Bos taurus NDUFA9 (NADH dehydrogenase [ubiquinone] 1 alpha subcomplex subunit 9, mitochondrial)

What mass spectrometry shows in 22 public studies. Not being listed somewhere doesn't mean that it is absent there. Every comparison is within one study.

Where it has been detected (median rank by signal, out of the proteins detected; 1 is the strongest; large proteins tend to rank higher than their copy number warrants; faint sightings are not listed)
• cerebral cortex  no. 230 of 1200 (1 study)
• granulosa cells  no. 470 of 4100 (1 study)
• longissimus thoracis muscle  no. 200 of 600 (1 study)
• kidney  no. 640 of 5200 (1 study)
• sperm  no. 400 of 1700 (3 studies, 270 to 470)
• anterior pituitary  no. 780 of 3800 (1 study)
• embryo  no. 560 of 1700 (1 study)
• skeletal muscle  no. 420 of 940 (1 study)
• rumen epithelium  no. 770 of 3000 (1 study)
• myoblasts  no. 1100 of 4800 (1 study)
• cumulus cells  no. 990 of 2100 (1 study)
• MDBK cells  no. 1300 of 3100 (1 study)
• MDBK cells (Bos taurus with Caprine alphaherpesvirus 1)  no. 1400 of 3100 (1 study)
• arcuate nucleus  no. 1700 of 4300 (1 study)
• endometrial epithelial cells  no. 1100 of 1700 (1 study)
• blastocyst  no. 1400 of 2000 (1 study)
• testis  no. 2100 of 4400 (1 study)

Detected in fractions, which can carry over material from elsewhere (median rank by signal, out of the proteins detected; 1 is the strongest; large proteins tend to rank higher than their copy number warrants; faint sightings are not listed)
• heart, mitochondria  no. 71 of 3500 (1 study)
• retinal rod outer segment discs, membranes  no. 120 of 380 (1 study)
• rod outer segments, membranes  no. 560 of 2900 (1 study)

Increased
• pregnancy month 1-2 vs estrous cycle day 8-12 [corpus luteum of German Fleckvieh dairy cows]: 1.9x (n=8)
• conventional differentiation medium vs undifferentiated myoblasts in myoblast medium [primary bovine myoblast lines derived from skeletal muscle and expanded in culture]: 1.5x (n=2)